# Semaphorin-3B (SEMA3B), Homo sapiens

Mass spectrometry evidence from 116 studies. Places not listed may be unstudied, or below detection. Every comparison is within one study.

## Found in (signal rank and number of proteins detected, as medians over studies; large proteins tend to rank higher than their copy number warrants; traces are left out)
- lens capsule — #44 of 680 (2 studies, 38 to 50)
- midbrain organoids — #410 of 6300 (1 study)
- anterior lens capsule — #460 of 5500 (1 study)
- meninges — #430 of 3100 (1 study)
- retinal pigment epithelium — #740 of 7100 (1 study)
- aortic valve — #580 of 3800 (1 study)
- nucleus pulposus — #270 of 830 (1 study)
- NP/inner annulus fibrosus — #320 of 990 (1 study)
- aqueous humor — #350 of 740 (6 studies, 250 to 410)
- outer annulus fibrosus — #520 of 1500 (1 study)
- alveolar type 2 epithelial cells — #690 of 2600 (1 study)
- left ventricle myocardium — #730 of 2800 (1 study)
- vitreous humor — #360 of 640 (3 studies, 320 to 370)
- inner annulus fibrosus — #450 of 970 (1 study)
- saliva — #520 of 1000 (1 study)
- cerebrospinal fluid — #600 of 1100 (10 studies, middle half 520 to 640)
- amniotic fluid — #830 of 1800 (1 study)
- adrenal gland — #1700 of 6300 (1 study)
- ARPE-19 cells — #2200 of 8300 (1 study)
- HFFF2 cells — #2200 of 6700 (1 study)
- occipital artery — #1800 of 4200 (1 study)
- iPSC-derived retinal pigment epithelium — #2500 of 7600 (1 study)
- SCaBER cells — #2300 of 5400 (1 study)
- temporal artery — #2100 of 4200 (1 study)
- K029A cells — #2500 of 6300 (1 study)
- HepG2 cells — #2800 of 7000 (8 studies, middle half 2300 to 2900)
- placental villi — #1900 of 3200 (1 study)
- intestinal epithelial cell monolayers — #2500 of 5500 (1 study)
- sperm — #2500 of 5000 (3 studies, 1700 to 5500)
- muscle-tendon tissue — #2000 of 3000 (1 study)
- placental villi (Homo sapiens with Zika virus) — #2000 of 3200 (1 study)
- AGS cells — #3000 of 6500 (2 studies, 2800 to 3200)
- intestinal organoid monolayers (Homo sapiens with microbial community) — #3100 of 6300 (1 study)
- Ishikawa cells — #3300 of 6800 (1 study)
- cerebral organoids — #3600 of 7800 (1 study)
- thoracic aorta — #3500 of 6800 (1 study)
- PEO1 cells — #3500 of 6300 (1 study)
- HCT116 cells — #4300 of 9000 (1 study)
- articular chondrocytes — #3900 of 7200 (1 study)
- HFFF2 cells (Homo sapiens with Human betaherpesvirus 5) — #3800 of 6800 (1 study)
- HFFF-TERT fibroblasts (Homo sapiens with Human betaherpesvirus 5) — #3900 of 7000 (2 studies, 3100 to 4600)
- mesangial cells — #3900 of 6800 (1 study)
- lung — #4100 of 7300 (4 studies, 910 to 6200)
- AsPC-1 cells — #3900 of 6700 (1 study)
- melanoma — #4100 of 7400 (2 studies, 3700 to 4600)
- WM239A cells — #4200 of 7200 (1 study)
- fibroblasts (Homo sapiens with Murine respirovirus) — #4400 of 7300 (1 study)
- fibroblasts — #4400 of 7300 (1 study)
- MDA-MB-231 cells — #4500 of 7900 (2 studies, 3100 to 6000)
- enteroids — #4100 of 6300 (1 study)
- jejunal mucosa — #4400 of 6400 (1 study)
- MD55A3 cells — #5000 of 7700 (1 study)
- HFFF-TERT fibroblasts — #4800 of 7000 (1 study)
- OVCAR-3 cells — #5100 of 7300 (1 study)
- LS180 cells — #7000 of 11000 (1 study)

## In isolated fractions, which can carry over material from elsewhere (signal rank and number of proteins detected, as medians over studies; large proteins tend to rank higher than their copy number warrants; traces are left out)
- colorectal cancer organoids, culture medium — #110 of 3700 (1 study)
- lung, extracellular matrix — #61 of 320 (1 study)
- J82 cells, extracellular matrix — #77 of 430 (1 study)
- SW480 cells, culture medium — #400 of 3700 (2 studies, 280 to 510)
- COLO 205 cells, culture medium — #330 of 2200 (1 study)
- keratinocytes, integrin adhesion complexes — #280 of 1500 (1 study)
- cerebral organoids, extracellular vesicles — #260 of 1300 (1 study)
- RPE-1 cells, cell-derived extracellular matrix — #280 of 1200 (1 study)
- MCF-7 cells, extracellular vesicles — #400 of 2300 (2 studies, 260 to 550)
- HT-29 cells, culture medium — #410 of 2200 (1 study)
- WI-26 fibroblasts, culture medium — #440 of 2000 (1 study)
- cerebrospinal fluid, extracellular vesicles — #350 of 1300 (1 study)
- MIHA cells, extracellular vesicles — #420 of 1800 (1 study)
- AsPC-1 cells, culture medium — #390 of 1300 (1 study)
- Caco-2 cells, culture medium — #500 of 2100 (2 studies, 440 to 550)
- dental pulp stem cells, culture medium — #550 of 2300 (1 study)
- LoVo cells, culture medium — #570 of 2100 (1 study)
- MDA-MB-231 cells, culture medium — #660 of 2700 (1 study)
- BxPC-3 cells, culture medium — #690 of 2600 (1 study)
- iPSC-derived astrocytes, culture medium — #800 of 3100 (1 study)
- LS1034 cells, culture medium — #1200 of 5700 (1 study)

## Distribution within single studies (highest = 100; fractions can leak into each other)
- soft tissue cancer cell lines 100, pancreas cancer cell lines 93, skin cancer cell lines 85, upper aerodigestive tract cancer cell lines 80, down to haematopoietic and lymphoid cancer cell lines 28
- SK-BR-3 cells 100, HCC1569 cells 64, HCC1937 cells 40, LCC2 cells 34, down to HCC1187 cells 18
- MCF7 cells 100, SUM149PT cells 88, CAL-51 cells 85, HCC1143 cells 50, down to T47D cells 33
- NCI-H1437 cells culture medium 100, NCI-H1975 cells culture medium 78

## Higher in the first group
- BRAF-inhibitor-resistant A375R vs parental A375, both DMSO-treated — BRAF-inhibitor-resistant human A375R melanoma cells selected with PLX4032 vs human A375 melanoma cells — 2.3× (n=4)
- bleomycin (60 ug/mL, 72 h) vs DMSO control — human A549 lung adenocarcinoma cells — 2.4× (n=5)
- ancestral SARS-CoV-2 (3 days) vs UV-inactivated ancestral virus — human Calu-3 lung adenocarcinoma cells — 1.5× (n=3)
- ancestral SARS-CoV-2 (3 days) vs not infected — human Calu-3 lung adenocarcinoma cells — 1.4× (n=3)
- ancestral SARS-CoV-2 (7 days) vs UV-inactivated ancestral virus — human Calu-3 lung adenocarcinoma cells — 1.5× (n=3)
- ancestral SARS-CoV-2 (7 days) vs not infected — human Calu-3 lung adenocarcinoma cells — 1.5× (n=3)
- alpha variant SARS-CoV-2 (7 days) vs not infected — human Calu-3 lung adenocarcinoma cells — 1.6× (n=3)
- STM METTL3 inhibitor vs DMSO — secreted proteins in conditioned medium of cultured human cells — 1.7× (n=4)
- differentiated glioma cells vs glioma stem-like cells — conditioned medium of patient-derived human glioblastoma cell lines MGG4, MGG6 and MGG8 — quantified only in differentiated cells (n=3)
- PHD2 and GSTP1 double knockout vs control — human HT29 colorectal cancer cells — 4.4× (n=3)
- 25 µM mitragynine (24 h) vs DMSO vehicle — human HT-29 colorectal adenocarcinoma cells — 2.4× (n=5)
- 50 µM mitragynine (24 h) vs DMSO vehicle — human HT-29 colorectal adenocarcinoma cells — 6.1× (n=5)
- day 17 of differentiation vs day 0 — human induced pluripotent stem cells differentiated into keratinocytes in culture — quantified only in Day 17 (n=5)
- day 11 of differentiation vs day 0 iPSCs — human Ff-I01 iPSCs differentiated into hepatocyte-like cells in 2D culture — 2.4× (n=3)
- day 13 of differentiation vs day 0 iPSCs — human Ff-I01 iPSCs differentiated into hepatocyte-like cells in 2D culture — 10× (n=3)
- day 17 of differentiation vs day 0 iPSCs — human Ff-I01 iPSCs differentiated into hepatocyte-like cells in 2D culture — 15× (n=2)
- day 21 of differentiation vs day 0 iPSCs — human Ff-I01 iPSCs differentiated into hepatocyte-like cells in 2D culture — 15× (n=3)
- basal-out suspension culture vs Matrigel culture, both in differentiation medium for 6 days — human jejunal enteroids derived from adult stem cells — 3.7× (n=4)
- apical-out suspension culture vs Matrigel culture, both in differentiation medium for 6 days — human jejunal enteroids derived from adult stem cells — 13× (n=4)
- pitavastatin (24 h) vs DMSO, in BRAF-inhibitor resistant cells — human K029A melanoma cells — 3× (n=3)
- chronic BRAF-inhibitor resistant vs parental, both DMSO-treated — human K029A melanoma cells — 8.8× (n=3)
- pitavastatin (24 h) vs DMSO, in LacZ-expressing cells — chronically BRAF-inhibitor adapted human K029A melanoma cells — 1.3× (n=3)
- 100 nM CG-428 (2 h) vs DMSO — human KM-12 colorectal cancer cells — 1.6× (n=3)
- TGF-β1 vs untreated — human LX-2 hepatic stellate cell line lysates — 2.2× (n=6)
- wheldone (1 µM, 24 h) vs DMSO — human OVCAR3 ovarian cancer cells — 1.9× (n=3)

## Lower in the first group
- influenza A virus infection (18 h) vs mock — human A549 cells — quantified only in mock (n=3)
- 3D bioreactor vs 2D plate culture, supermeres — conditioned medium of human DiFi colorectal cancer cells — quantified only in Supermere 2D (n=3)
- non-peripartum cardiomyopathy vs healthy donors — left ventricular myocardium of adult women — 1.4× (n=4)
- passage 0 vs day 17 of differentiation — human induced pluripotent stem cells differentiated into keratinocytes in culture — 2.1× (n=5)
- pitavastatin plus GGPP vs pitavastatin alone, in BRAF-inhibitor resistant cells — human K029A melanoma cells — 2.9× (n=3)
- lung tumor vs normal tumor-adjacent tissue — lung tissue of non-small cell lung cancer patients — 2.9× (n=25)
- large cell neuroendocrine carcinoma vs adenocarcinoma — early-stage non-small cell lung cancer tumours — 1.6× (n=10)
- IFN-γ (24 h) vs no IFN-γ, both with negative control siRNA — human NCI-H1944 lung adenocarcinoma cells — 1.4× (n=3)
- IFN-γ (24 h) vs no IFN-γ, both with PTP4A1 siRNA — human NCI-H1944 lung adenocarcinoma cells — 1.3× (n=3)
- 12 h after enzymatic dissociation vs undissociated monolayer — human induced pluripotent stem cell-derived retinal pigment epithelium monolayers — 2.1× (n=3)
- 48 h after enzymatic dissociation vs undissociated monolayer — human induced pluripotent stem cell-derived retinal pigment epithelium monolayers — 2× (n=3)

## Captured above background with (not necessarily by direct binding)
- TMEM98-BirA* pull-down vs BirA* alone — streptavidin pull-downs of biotinylated proteins from human ARPE-19 cells stably expressing BirA* fusions — 3.8× (n=3)
- nanoparticle set A enrichment vs no nanoparticles — human cerebrospinal fluid peptides in the flow-through of mixed-mode anion exchange glycopeptide enrichment — 9.1× (n=2)
- nanoparticle set B enrichment vs no nanoparticles — human cerebrospinal fluid peptides in the flow-through of mixed-mode anion exchange glycopeptide enrichment — 4.9× (n=2)
- SpCas9-Flag pull-down vs negative control pull-down — anti-FLAG pull-downs from human DU145 cells — quantified only in SpCas9-Flag (n=3)

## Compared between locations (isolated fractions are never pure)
- extracellular vesicles vs input CSF — Homo sapiens cerebrospinal fluid — 2.8× higher (n=2, technical repeats)
- supermeres vs extracellular vesicle pellet, 2D culture — conditioned medium of human DiFi colorectal cancer cells — quantified only in Supermere 2D (n=3)